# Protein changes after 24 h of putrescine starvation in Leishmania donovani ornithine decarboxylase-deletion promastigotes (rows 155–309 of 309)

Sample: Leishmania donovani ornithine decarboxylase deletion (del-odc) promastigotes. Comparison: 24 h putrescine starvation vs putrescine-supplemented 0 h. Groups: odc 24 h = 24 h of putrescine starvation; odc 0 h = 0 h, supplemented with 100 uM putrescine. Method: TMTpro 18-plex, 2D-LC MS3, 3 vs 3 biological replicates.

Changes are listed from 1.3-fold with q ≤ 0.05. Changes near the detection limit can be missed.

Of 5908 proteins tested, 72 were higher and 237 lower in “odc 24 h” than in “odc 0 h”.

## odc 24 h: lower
LDBPK_350640, Beta-fructofuranosidase-like protein | 1.6x, 3/3 agree
LDBPK_321780, Uncharacterized protein | 1.6x, 3/3 agree
LDBPK_303610, Cytochrome p450-like protein | 1.5x, 3/3 agree
LDBPK_323940, Cyclin-dependent kinases regulatory subunit | 1.5x, 3/3 agree
LDBPK_333330, Uncharacterized protein | 1.5x, 3/3 agree
LDBPK_362040, Nucleoside transporter 1, putative | 1.5x, 3/3 agree
LDBPK_150430, 60S acidic ribosomal protein, putative | 1.5x, 3/3 agree
LDBPK_292570, 60S ribosomal protein L13, putative | 1.5x, 3/3 agree
LDBPK_240040, 60S ribosomal protein L17, putative | 1.5x, 3/3 agree
LDBPK_240160, Phosducin domain-containing protein | 1.5x, 3/3 agree
LDBPK_350240, 60S ribosomal protein L30 | 1.5x, 3/3 agree
LDBPK_060550, Uncharacterized protein | 1.5x, 3/3 agree
LDBPK_321550, rRNA processing family protein | 1.5x, 3/3 agree
LDBPK_140710, Elongation of fatty acids protein | 1.5x, 3/3 agree
LDBPK_354470, Uncharacterized protein | 1.5x, 3/3 agree
LDBPK_240390, Uncharacterized protein | 1.5x, 3/3 agree
LDBPK_110820, Uncharacterized protein | 1.5x, 3/3 agree
LDBPK_350320, Serine palmitoyltransferase, putative | 1.5x, 3/3 agree
LDBPK_110150, Uncharacterized protein | 1.5x, 3/3 agree
LDBPK_353840, 60S ribosomal protein L23, putative | 1.5x, 3/3 agree
LDBPK_170950, Uncharacterized protein | 1.5x, 3/3 agree
LDBPK_352040, 60S ribosomal protein L32 | 1.5x, 3/3 agree
LDBPK_300400, Hydrolase_4 domain-containing protein | 1.5x, 3/3 agree
LDBPK_343420, Uncharacterized protein | 1.5x, 3/3 agree
LDBPK_343440, 60S ribosomal protein L21, putative | 1.5x, 3/3 agree
LDBPK_323320, Ribosomal protein L3, putative | 1.5x, 3/3 agree
LDBPK_351870, 60S ribosomal protein L5, putative | 1.5x, 3/3 agree
LDBPK_362050, Mismatch repair protein MSH8, putative | 1.5x, 3/3 agree
LDBPK_060410, 60S ribosomal protein L19, putative | 1.5x, 3/3 agree
LDBPK_352230, 60S ribosomal protein L12, putative | 1.5x, 3/3 agree
LDBPK_180440, Phosphatidic acid phosphatase, putative | 1.5x, 3/3 agree
LDBPK_161220, 60S ribosomal protein L39, putative | 1.5x, 3/3 agree
LDBPK_340910, 60S ribosomal protein L13a, putative | 1.5x, 3/3 agree
LDBPK_200660, Uncharacterized protein | 1.5x, 3/3 agree
LDBPK_111110, 60S ribosomal protein L28, putative | 1.5x, 3/3 agree
LDBPK_230890, RRM domain-containing protein | 1.5x, 3/3 agree
LDBPK_362850, Mitochondrial ATP-dependent zinc metallopeptidase, putative | 1.5x, 3/3 agree
LDBPK_211290, 60S ribosomal protein L9, putative | 1.5x, 3/3 agree
LDBPK_363930, 60S ribosomal protein L34, putative | 1.5x, 3/3 agree
LDBPK_353330, 60S ribosomal subunit protein L31, putative | 1.5x, 3/3 agree
LDBPK_070550, 60S ribosomal protein L7a | 1.5x, 3/3 agree
LDBPK_291160, Ribosomal protein L1a, putative | 1.5x, 3/3 agree
LDBPK_302740, TPR domain protein, conserved | 1.5x, 3/3 agree
LDBPK_360640, Sec14, cytosolic factor | 1.5x, 3/3 agree
LDBPK_210300, Phosphotransferase | 1.5x, 3/3 agree
LDBPK_351440, 60S ribosomal protein L2, putative | 1.5x, 3/3 agree
LDBPK_013360, zf-C6H2 domain-containing protein | 1.5x, 3/3 agree
LDBPK_252490, Integral membrane protein | 1.5x, 3/3 agree
LDBPK_363430, 60S ribosomal protein L22, putative | 1.5x, 3/3 agree
LDBPK_282060, Zinc transporter, putative | 1.5x, 3/3 agree
LDBPK_311200, Cytochrome b5 heme-binding domain-containing protein | 1.5x, 3/3 agree
LDBPK_101370, Uncharacterized protein | 1.4x, 3/3 agree
LDBPK_161570, Kinesin, putative | 1.4x, 3/3 agree
LDBPK_212090, 60S ribosomal protein L32 | 1.4x, 3/3 agree
LDBPK_221370, 40S ribosomal protein L14, putative | 1.4x, 3/3 agree
LDBPK_161620, Timeless N-terminal domain-containing protein | 1.4x, 3/3 agree
LDBPK_302760, Uncharacterized protein | 1.4x, 3/3 agree
LDBPK_220004, 60S ribosomal protein L11 (L5, L16) | 1.4x, 3/3 agree
LDBPK_321100, Uncharacterized protein | 1.4x, 3/3 agree
LDBPK_270150, C3H1-type domain-containing protein | 1.4x, 3/3 agree
LDBPK_354770, MCAK-like kinesin, putative | 1.4x, 3/3 agree
LDBPK_151610, Radical SAM core domain-containing protein | 1.4x, 3/3 agree
LDBPK_040300, Beta-fructofuranosidase, putative | 1.4x, 3/3 agree
LDBPK_050460, Nucleolar GTP-binding protein 2 | 1.4x, 3/3 agree
LDBPK_230990, SET domain-containing protein | 1.4x, 3/3 agree
LDBPK_360600, Cell division related protein kinase 2 | 1.4x, 3/3 agree
LDBPK_342150, Uncharacterized protein | 1.4x, 3/3 agree
LDBPK_141030, Phosphoribulokinase/uridine kinase domain-containing protein | 1.4x, 3/3 agree
LDBPK_272080, Uncharacterized protein | 1.4x, 3/3 agree
LDBPK_260530, Uncharacterized protein | 1.4x, 3/3 agree
LDBPK_160560, Uridine 5'-monophosphate synthase | 1.4x, 3/3 agree
LDBPK_330750, Cns1/TTC4 wheel domain-containing protein | 1.4x, 3/3 agree
LDBPK_260660, t-SNARE coiled-coil homology domain-containing protein | 1.4x, 3/3 agree
LDBPK_354990, Uncharacterized protein | 1.4x, 3/3 agree
LDBPK_281950, RanBP-type and C3HC4-type zinc finger-containing protein 1 | 1.4x, 3/3 agree
LDBPK_332980, Uncharacterized protein | 1.4x, 3/3 agree
LDBPK_060590, 60S ribosomal protein L23a, putative | 1.4x, 3/3 agree
LDBPK_270570, UBA domain-containing protein | 1.4x, 3/3 agree
LDBPK_360060, L-ribulokinase, putative | 1.4x, 3/3 agree
LDBPK_363650, Uncharacterized protein | 1.4x, 3/3 agree
LDBPK_311400, Uncharacterized protein | 1.4x, 3/3 agree
LDBPK_363950, 60S ribosomal protein L10a, putative | 1.4x, 3/3 agree
LDBPK_361230, Uncharacterized protein | 1.4x, 3/3 agree
LDBPK_262350, 60S ribosomal protein L35, putative | 1.4x, 3/3 agree
LDBPK_044300, AAA domain family protein | 1.4x, 3/3 agree
LDBPK_050750, tRNA 4-demethylwyosine synthase (AdoMet-dependent) | 1.4x, 3/3 agree
LDBPK_230520, Uncharacterized protein | 1.4x, 3/3 agree
LDBPK_180300, NTF2 domain-containing protein | 1.4x, 3/3 agree
LDBPK_364720, Uncharacterized protein | 1.4x, 3/3 agree
LDBPK_072500, Phosphoenolpyruvate carboxykinase (ATP) | 1.4x, 3/3 agree
LDBPK_365770, PCIF1_WW domain-containing protein | 1.4x, 3/3 agree
LDBPK_270090, Cytochrome p450-like protein | 1.4x, 3/3 agree
LDBPK_342360, Flagellar attachment zone protein 1 conserved domain-containing protein | 1.4x, 3/3 agree
LDBPK_251570, Uncharacterized protein | 1.4x, 3/3 agree
LDBPK_231020, Uncharacterized protein | 1.4x, 3/3 agree
LDBPK_161640, DNA polymerase | 1.4x, 3/3 agree
LDBPK_324110, Uncharacterized protein | 1.4x, 3/3 agree
LDBPK_030380, GPR1/FUN34/yaaH family, putative | 1.4x, 3/3 agree
LDBPK_331190, Integral membrane protein | 1.4x, 3/3 agree
LDBPK_302920, Aldehyde dehydrogenase, putative | 1.4x, 3/3 agree
LDBPK_171480, Protein SDA1 | 1.4x, 3/3 agree
LDBPK_360660, Ubiquitin-60S ribosomal protein L40 | 1.4x, 3/3 agree
LDBPK_365620, NADH dehydrogenase, putative | 1.4x, 3/3 agree
LDBPK_230010, Uncharacterized protein | 1.4x, 3/3 agree
LDBPK_111000, Pyruvate, phosphate dikinase | 1.4x, 3/3 agree
LDBPK_050360, ATP-dependent RNA helicase eIF4A | 1.4x, 3/3 agree
LDBPK_210980, Hypoxanthine phosphoribosyltransferase | 1.4x, 3/3 agree
LDBPK_332070, Ribosomal protein L37 | 1.4x, 3/3 agree
LDBPK_342240, Ribosomal protein l35a, putative | 1.4x, 3/3 agree
LDBPK_361320, Fructose-bisphosphate aldolase | 1.4x, 3/3 agree
LDBPK_353740, Peroxisomal biogenesis factor 11 (PEX11) family protein | 1.4x, 3/3 agree
LDBPK_300920, Surface protein amastin, putative | 1.4x, 3/3 agree
LDBPK_131030, DUF155 domain-containing protein | 1.4x, 3/3 agree
LDBPK_350380, Thioredoxin domain-containing protein | 1.3x, 3/3 agree
LDBPK_061100, Fe2OG dioxygenase domain-containing protein | 1.3x, 3/3 agree
LDBPK_221230, Protein MAK16 homolog | 1.3x, 3/3 agree
LDBPK_262020, Uncharacterized protein | 1.3x, 3/3 agree
LDBPK_272120, Thioredoxin domain-containing protein | 1.3x, 3/3 agree
LDBPK_366880, Uncharacterized protein | 1.3x, 3/3 agree
LDBPK_230300, Citrulline--aspartate ligase | 1.3x, 3/3 agree
LDBPK_280140, Pantothenate kinase subunit, putative | 1.3x, 3/3 agree
LDBPK_051200, Protein phosphatase type 1 regulator-like protein | 1.3x, 3/3 agree
LDBPK_353750, Gim5A protein, putative | 1.3x, 3/3 agree
LDBPK_364840, t-SNARE coiled-coil homology domain-containing protein | 1.3x, 3/3 agree
LDBPK_181020, Uncharacterized protein | 1.3x, 3/3 agree
LDBPK_261200, Uncharacterized protein | 1.3x, 3/3 agree
LDBPK_282360, Ribosomal protein S29, putative | 1.3x, 3/3 agree
LDBPK_262560, Serine/threonine-protein phosphatase | 1.3x, 3/3 agree
LDBPK_321220, Elongation of fatty acids protein | 1.3x, 3/3 agree
LDBPK_311800, TLC domain-containing protein | 1.3x, 3/3 agree
LDBPK_240380, Ppg3-related protein-like protein | 1.3x, 3/3 agree
LDBPK_261610, 40S ribosomal protein S33, putative | 1.3x, 3/3 agree
LDBPK_363940, 40S ribosomal protein S27-1, putative | 1.3x, 3/3 agree
LDBPK_100940, Peptidylprolyl isomerase | 1.3x, 3/3 agree
LDBPK_354980, Tubulin tyrosine ligase, putative | 1.3x, 3/3 agree
LDBPK_070950, Membrane-associated protein | 1.3x, 3/3 agree
LDBPK_350400, 40S ribosomal protein S3a | 1.3x, 3/3 agree
LDBPK_190720, Uncharacterized protein | 1.3x, 3/3 agree
LDBPK_351010, Uncharacterized protein | 1.3x, 3/3 agree
LDBPK_261680, Sphingolipid 4-desaturase | 1.3x, 3/3 agree
LDBPK_271290, Protein kinase, putative | 1.3x, 3/3 agree
LDBPK_061270, Uncharacterized protein | 1.3x, 3/3 agree
LDBPK_366680, Ribosome biogenesis protein NSA2 homolog | 1.3x, 3/3 agree
LDBPK_181250, Pre-RNA processing PIH1/Nop17 family protein | 1.3x, 3/3 agree
LDBPK_240470, Ubiquitin-activating enzyme, putative | 1.3x, 3/3 agree
LDBPK_120550, Uncharacterized protein | 1.3x, 3/3 agree
LDBPK_310610, Amino acid transporter aATP11, putative | 1.3x, 3/3 agree
LDBPK_364040, Uncharacterized protein | 1.3x, 3/3 agree
LDBPK_320770, Outer_row_dynein-assembly_protein_7/GeneDB:LmjF.3 2.0730 | 1.3x, 3/3 agree
LDBPK_343580, Phosphomannomutase-like protein | 1.3x, 3/3 agree
LDBPK_070430, Acetylornithine deacetylase | 1.3x, 3/3 agree
LDBPK_353320, Uncharacterized protein | 1.3x, 3/3 agree
LDBPK_100790, Uncharacterized protein | 1.3x, 3/3 agree
LDBPK_301130, Succinate dehydrogenase assembly factor 2, mitochondrial | 1.3x, 3/3 agree
LDBPK_060730, C2 domain-containing protein | 1.3x, 3/3 agree